General transcription factor II-I repeat domain-containing protein 1 (GTF2IRD1) in Homo sapiens

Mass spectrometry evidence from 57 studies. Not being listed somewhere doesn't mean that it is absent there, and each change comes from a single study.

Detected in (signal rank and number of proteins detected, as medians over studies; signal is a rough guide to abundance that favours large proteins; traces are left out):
* D283 Med cells — rank 2400 of 9600 (1 study)
* MD55A3 cells — rank 3100 of 7700 (1 study)
* colorectal tumor — rank 3700 of 10000 (1 study)
* OV231 cells — rank 3400 of 7200 (1 study)
* trophectoderm-like cells — rank 3700 of 8600 (1 study)
* OVCAR-3 cells — rank 3600 of 7300 (1 study)
* OV81.2 cells — rank 3800 of 7200 (1 study)
* 1321N1 cells — rank 4900 of 11000 (1 study)
* medulloblastoma — rank 4600 of 8200 (1 study)
* medulloblastoma tumor — rank 4600 of 8300 (1 study)
* BT-474 cells — rank 4600 of 8000 (2 studies, 3100 to 6200)
* LS180 cells — rank 5500 of 11000 (1 study)
* embryoid bodies — rank 5000 of 9000 (1 study)
* embryonic stem cells — rank 5200 of 9000 (1 study)
* SH-SY5Y cells — rank 5300 of 9400 (3 studies, 4600 to 6200)
* MAST109 cells — rank 5100 of 8700 (1 study)
* PEO1 cells — rank 4400 of 6300 (1 study)
* iPSC-derived cardiac cells — rank 4700 of 6800 (1 study)
* foreskin fibroblasts — rank 5500 of 9000 (1 study)
* iPSC-derived cardiomyocytes — rank 5400 of 8600 (2 studies, 4200 to 6600)
* Mast97 cells — rank 5400 of 8700 (1 study)
* SW480 cells — rank 5300 of 7900 (1 study)
* induced pluripotent stem cells — rank 5300 of 8000 (1 study)
* MCF-7 cells — rank 5400 of 8300 (5 studies, 4900 to 6000)
* MEL202 R625G-DEG cells — rank 5300 of 7900 (1 study)
* PANC-1 cells — rank 5300 of 7800 (1 study)
* KCNR cells — rank 5800 of 8700 (1 study)
* kidney tubular epithelial cells — rank 6000 of 9200 (1 study)
* HEK293 cells — rank 6100 of 8700 (3 studies, 5500 to 7000)
* NCI-H660 cells — rank 6400 of 9500 (1 study)
* MDA-MB-231 cells — rank 6500 of 9400 (1 study)

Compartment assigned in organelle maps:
* mitochondrion (UniProt gives nucleus) — NCI-H2009 cells
* mitochondrial matrix (UniProt gives nucleus) — NCI-H322 cells
* nucleus — HEK293 cells

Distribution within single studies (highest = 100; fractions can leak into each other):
* soft tissue cancer cell lines 100, endometrium cancer cell lines 99, pancreas cancer cell lines 91, bone cancer cell lines 87, down to haematopoietic and lymphoid cancer cell lines 37
* SK-BR-3 cells 100, HCC1187 cells 71, MCF7 cells 66, HCC1569 cells 58, down to HCC1937 cells 45
* REH cells 100, COG-LL-394h cells 90, 697 cells 87, RCH-ACV cells 81, down to COG-LL-317 cells 25
* fractions of neural stem cells: nucleus 100, whole 27, cytosol 11

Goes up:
* Torin plus ATR inhibitor vs Torin alone [cultured human cells (FamC set)]: 1.4× (n=4)
* MLN4924 (2 µM, 24 h) vs DMSO [human HEK293T cells]: 1.9× (n=3)
* day 5 vs day 0 of doxycycline-induced NGN3 differentiation [human NGN3-inducible iPSC-derived neurons (NGN3m line) differentiated in culture]: 1.7× (n=3)
* large cell neuroendocrine carcinoma vs adenocarcinoma [early-stage non-small cell lung cancer tumours]: 1.3× (n=10)
* differentiated vs undifferentiated, wild type [human SH-SY5Y neuroblastoma cells]: 1.8× (n=3)
* temozolomide for 3 days vs untreated [human U251 glioblastoma cells under continuous temozolomide treatment]: 1.6× (n=5)

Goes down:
* covalent PIN1 inhibitor CL41 vs DMSO [cultured human cells]: 1.8× (n=2)
* covalent PIN1 inhibitor CL71 vs DMSO [cultured human cells]: 1.6× (n=2)
* covalent PIN1 inhibitor CL74 vs DMSO [cultured human cells]: 1.3× (n=2)
* doxycycline-induced SPG7 E409Q vs uninduced (DMSO) [human HEK cells with inducible His-tagged SPG7]: 1.6× (n=5)
* replicative senescent vs proliferative [NP-40-insoluble fraction of human IMR90 lung fibroblasts]: 2.2× (n=4)
* day 1 vs day 0 of neuronal differentiation [H9 human embryonic stem cells differentiating into induced neurons by NGN2 induction]: 1.4× (n=2)
* day 10 vs day 0 of neuronal differentiation [H9 human embryonic stem cells differentiating into induced neurons by NGN2 induction]: 1.4× (n=2)
* day 60 vs day 5 of maturation, cTnC D65A mutant [human iPSC-derived cardiomyocytes]: quantified only in D65A day 5 (n=3)
* day 17 of differentiation vs day 0 [human induced pluripotent stem cells differentiated into keratinocytes in culture]: 2.9× (n=5)
* day 10 of neuronal differentiation vs undifferentiated iPSCs [human KOLF2.1J iPSCs differentiated into neurons in culture]: 2× (n=5)
* day 14 of neuronal differentiation vs undifferentiated iPSCs [human KOLF2.1J iPSCs differentiated into neurons in culture]: 2.8× (n=5)
* erdafitinib-resistant vs parental [human JMSU1 bladder cancer cells]: 1.9× (n=3)
* MALAT1 knockdown vs negative control [human LM3 hepatocellular carcinoma cells]: quantified only in control (n=3)
* compound T (48 h) vs DMSO [human LNCaP cells]: 3.8× (n=3)
* long-term estrogen-deprived (LTED) vs parental, both serum-starved and unstimulated [human MCF7 breast cancer cells]: 1.8× (n=3)
* long-term estrogen-deprived (LTED) cells in their own estrogen-free medium vs parental cells in normal medium [human MCF7 breast cancer cells]: 1.6× (n=3)
* wheldone (1 µM, 24 h) vs DMSO [human OV81.2 ovarian cancer cells]: 2.5× (n=3)
* 2% DMSO vs N2B27 medium without DMSO [human naive pluripotent stem cells differentiated in 2D culture toward trophectoderm]: 1.7×

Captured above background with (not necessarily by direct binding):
* MAFG miniTurbo pull-down (DMSO) vs NLS-miniTurbo control [streptavidin pull-downs of biotinylated proteins from human HEK293T cells expressing miniTurbo fusions]: quantified only in MAFG DMSO (n=2)
* BBS4-GFP pull-down vs GFP alone [anti-GFP pull-downs from human HEK293T cells transfected with GFP constructs]: quantified only in BBS4 bait (n=4)
* GFP-LSD1 pull-down vs control pull-down [anti-GFP pull-downs from nuclear extracts of human K562 cells]: 2.6× (n=3)
* EZH2 ProtA-TurboID vs IgG control, after DMSO [human NCI-H69 small cell lung cancer cells]: 3× (n=3)
* TurboID-TRIM52 pull-down vs TurboID-EGFP pull-down, both with epoxomicin [streptavidin pull-downs of biotinylated proteins from human RKO cells expressing TurboID-TRIM52 vs streptavidin pull-downs of biotinylated proteins from human RKO cells expressing TurboID-EGFP]: 4.6× (n=3)
* anti-SUMO2/3 IP vs control IgG IP, in SENP3 knockout cells [immunoprecipitates from human U2OS cells]: quantified only in KO SUMO2/3 IP (n=3)
* SUMO2/3 pull-down vs IgG control pull-down, vehicle-treated [RIME chromatin pull-downs from human VCaP cells]: quantified only in SUMO DMSO vehicle (n=3)

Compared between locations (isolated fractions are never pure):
* nucleus vs whole cell input [human neural stem cells]: 3.7× higher (n=4)
* nucleus vs cytosol [human neural stem cells]: 8.5× higher (n=4)

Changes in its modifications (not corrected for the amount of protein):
* S448 phosphorylation (Q9UHL9): MRTX1257 (24 h) vs DMSO [human NCI-H358 lung cancer cells]: 1.8× higher (n=4)
* S448 phosphorylation (Q9UHL9): additional 10% serum (10 min) vs untreated [human SU-DHL-4 cells]: 1.9× higher (n=4)
* S760 phosphorylation (Q9UHL9): 10% serum (10 min) vs untreated [human cardiac myocytes (HCM) in culture]: 1.9× lower (n=4)